**HPCAL4 (Hippocalcin-like protein 4), Homo sapiens**

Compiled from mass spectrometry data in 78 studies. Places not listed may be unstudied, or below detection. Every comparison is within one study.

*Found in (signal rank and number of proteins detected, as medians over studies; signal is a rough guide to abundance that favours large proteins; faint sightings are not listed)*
* temporal lobe [rank 400 of 3800 (1 study)]
* amygdala [rank 290 of 1700 (1 study)]
* parietal cortex [rank 450 of 3700 (1 study)]
* dentate gyrus [rank 560 of 4900 (1 study)]
* occipital cortex [rank 570 of 3800 (1 study)]
* olfactory bulb [rank 750 of 2700 (1 study)]
* iPSC-derived midbrain dopaminergic neurons [rank 1200 of 6800 (2 studies, 1000 to 1400)]
* brain [rank 1100 of 4700 (5 studies, 460 to 3200)]
* Purkinje cells [rank 980 of 3400 (1 study)]
* cerebellum [rank 1000 of 3700 (5 studies, 320 to 1500)]
* CA1 region of hippocampus [rank 1200 of 5300 (1 study)]
* dorsolateral prefrontal cortex [rank 930 of 2800 (1 study)]
* frontal cortex [rank 1100 of 3700 (5 studies, 570 to 1500)]
* premotor cortex [rank 1100 of 3700 (1 study)]
* perirhinal cortex [rank 1300 of 4900 (1 study)]
* medulla oblongata [rank 1000 of 2900 (1 study)]
* entorhinal cortex [rank 1300 of 4800 (1 study)]
* cerebral cortex [rank 1500 of 5500 (5 studies, 1300 to 2700)]
* temporal cortex [rank 1400 of 4800 (2 studies, 1100 to 1700)]
* white matter [rank 800 of 1400 (3 studies, 170 to 1200)]
* hippocampus [rank 1400 of 4100 (4 studies, 780 to 1800)]
* middle temporal gyrus [rank 1400 of 3200 (1 study)]
* iPSC-derived cortical neurons [rank 1600 of 4600 (1 study)]
* cerebellar cortex [rank 990 of 1500 (1 study)]
* prefrontal cortex [rank 1100 of 1600 (3 studies, 930 to 1400)]
* substantia nigra [rank 2000 of 5200 (1 study)]
* high-grade glioma [rank 2000 of 4600 (1 study)]
* sensorimotor cortex [rank 1700 of 3200 (1 study)]
* iPSC-derived dopaminergic neurons [rank 3100 of 8800 (1 study)]
* cortical organoids [rank 2700 of 4900 (3 studies, 2600 to 4100)]
* MAST109 cells [rank 3700 of 8700 (1 study)]
* brainstem [rank 2600 of 4000 (1 study)]
* iPSC-derived neural cells [rank 3800 of 8300 (1 study)]
* SK-N-BE(2) cells [rank 4000 of 7600 (1 study)]
* induced neurons [rank 4100 of 8000 (2 studies, 4000 to 4200)]
* cerebral organoids [rank 4000 of 7200 (4 studies, 3300 to 4700)]
* SH-SY5Y cells [rank 4100 of 7500 (3 studies, 1500 to 4300)]
* SW620 cells [rank 4300 of 7900 (1 study)]
* Mast97 cells [rank 4600 of 8700 (1 study)]
* SW480 cells [rank 4400 of 7900 (1 study)]
* iPSC-derived midbrain progenitor cells [rank 4300 of 6700 (1 study)]
* HMy2.C1R cells [rank 4900 of 7700 (1 study)]
* HEK293T cells [rank 5000 of 7300 (1 study)]
* NCI-H660 cells [rank 6000 of 9500 (1 study)]

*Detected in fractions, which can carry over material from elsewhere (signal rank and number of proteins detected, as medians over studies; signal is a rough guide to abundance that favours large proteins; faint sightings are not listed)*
* frontal cortex, extracellular matrix [rank 180 of 900 (1 study)]
* white matter, extracellular vesicles [rank 530 of 3500 (1 study)]
* hippocampus, RIPA buffer extract [rank 690 of 4200 (1 study)]
* cerebral cortex, microvessels [rank 1400 of 6100 (1 study)]
* hippocampus, lysis buffer extract [rank 1200 of 4300 (1 study)]
* neuroblastoma xenograft, plasma membrane [rank 1300 of 4400 (1 study)]

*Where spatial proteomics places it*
* cytosol [HEK293 cells]

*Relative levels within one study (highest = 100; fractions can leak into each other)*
* large intestine cancer cell lines 100, upper aerodigestive tract cancer cell lines 47, liver cancer cell lines 37, central nervous system cancer cell lines 27, down to urinary tract cancer cells 6

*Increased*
* human neural stem cells differentiated in culture for 14 days vs human neural stem cells in culture; 14 days of differentiation (PBS) vs undifferentiated: 2.2-fold (n=3)
* patient-derived GNS166 glioma stem cells cultured as adherent neural stem cell cultures; 5 µM FRB44 vs untreated: quantified only in FRB44 (n=4)
* patient-derived GNS166 glioma stem cells cultured as adherent neural stem cell cultures; 5 µM FRB56 vs untreated: quantified only in FRB56 (n=4)
* human HEK293T cells; chronic heat stress 39 °C for 4 days vs 37 °C, Hsp90β knockout: 1.5-fold (n=3)
* H9 human embryonic stem cells differentiating into induced neurons by NGN2 induction; day 1 vs day 0 of neuronal differentiation: 4.5-fold (n=2)
* H9 human embryonic stem cells differentiating into induced neurons by NGN2 induction; day 2 vs day 0 of neuronal differentiation: 3.9-fold (n=2)
* H9 human embryonic stem cells differentiating into induced neurons by NGN2 induction; day 4 vs day 0 of neuronal differentiation: 2.9-fold (n=2)
* H9 human embryonic stem cells differentiating into induced neurons by NGN2 induction; day 6 vs day 0 of neuronal differentiation: 2.1-fold (n=2)
* human iPSC-derived NGN2-induced glial-free excitatory neurons (igNeurons) differentiated from iPSCs; 9 days of differentiation vs undifferentiated iPSCs: 1.6-fold (n=3)
* human iPSC-derived NGN2-induced glial-free excitatory neurons (igNeurons) differentiated from iPSCs; day 15 vs day 9 of differentiation: 2.7-fold (n=3)
* human iPSC-derived NGN2-induced glial-free excitatory neurons (igNeurons) differentiated from iPSCs; day 21 vs day 15 of differentiation: 2.5-fold (n=3)
* human iPSC-derived NGN2-induced glial-free excitatory neurons (igNeurons) differentiated from iPSCs; day 40 neurons vs undifferentiated iPSCs: 25-fold (n=3)
* human iPSC-derived (KOLF2.1J) neurons differentiated for 21 days; HSV-1 (MOI 0.1, 5 days) vs mock infection: 1.6-fold (n=3)
* human NCI-H510 small cell lung cancer cells with doxycycline-inducible ONECUT2; ONECUT2 induction with doxycycline vs uninduced: 1.6-fold (n=4)
* human SNU-C5 colorectal cancer cells; IFNγ priming vs no priming, both infected with EPEC-0 for 2 h: 2.4-fold (n=2)
* human SNU-C5 colorectal cancer cells; IFNγ priming vs no priming, both infected with EPEC-1 for 2 h: 2.5-fold (n=2)
* intact dorsal forebrain-enriched telencephalic organoids grown from human H9 embryonic stem cells; day 60 vs day 40: 1.4-fold (n=3)

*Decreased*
* cultured human cells; covalent PIN1 inhibitor CL41 vs DMSO: 1.4-fold (n=2)
* cultured human cells; covalent PIN1 inhibitor CL71 vs DMSO: 1.5-fold (n=2)
* human HEK293T cells; chronic heat stress 39 °C for 1 day vs 37 °C, wild type: 2.4-fold (n=3)
* H9 human embryonic stem cells differentiating into induced neurons by NGN2 induction; day 10 vs day 0 of neuronal differentiation: 1.5-fold (n=2)
* human UM-Chor1 chordoma cells expressing Cas9; TBXT-inhibiting DARPin D4 vs control DARPin E3_5, both with non-targeting sgRNA: 5.6-fold (n=3)
* human UM-Chor1 chordoma cells expressing Cas9; TBXT-inhibiting DARPin D4 vs control DARPin E3_5, both with IGFBP3 knockout: 4.8-fold (n=3)

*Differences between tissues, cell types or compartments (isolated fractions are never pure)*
* extracellular vesicles isolated by density gradient from postmortem brain tissue of individuals with Alzheimer's disease; density fraction 4 (endo-lysosomal-enriched EVs) vs fraction 1 (plasma membrane-enriched EVs): 2-fold lower (n=8)
* extracellular vesicles isolated by density gradient from postmortem brain tissue of individuals with Alzheimer's disease; density fraction 8 vs fraction 1: 2.5-fold lower (n=5)
* Homo sapiens CD4+ T cells; nucleus vs cytosol, resting cells: 4.6-fold lower (n=3)
* Homo sapiens CD4+ T cells; membrane/organelle fraction vs cytosol, resting cells: 3.4-fold lower (n=3)